At2g17972 Expressed protein, Arabidopsis thaliana

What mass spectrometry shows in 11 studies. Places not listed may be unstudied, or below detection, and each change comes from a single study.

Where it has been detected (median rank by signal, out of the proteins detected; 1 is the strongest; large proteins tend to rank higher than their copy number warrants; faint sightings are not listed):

  leaf | #1600 of 3400 (2 studies, 1200 to 2000)
  whole plant | #2300 of 4500 (4 studies, 2000 to 2900)
  seedling | #3200 of 5300 (4 studies, 2000 to 4500)

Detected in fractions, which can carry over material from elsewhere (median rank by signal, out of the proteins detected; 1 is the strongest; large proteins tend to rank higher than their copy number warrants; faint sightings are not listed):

  shoot, thylakoids | #430 of 2600 (1 study)

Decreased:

  pNHP1 line vs wild type, in leaves of 28-day-old Arabidopsis thaliana plants: 1.5× (n=3)
  8 h high light vs normal light, in deg1 mutant, in leaves of 5-week-old Arabidopsis thaliana Col-0 plants: 3.6× (n=4)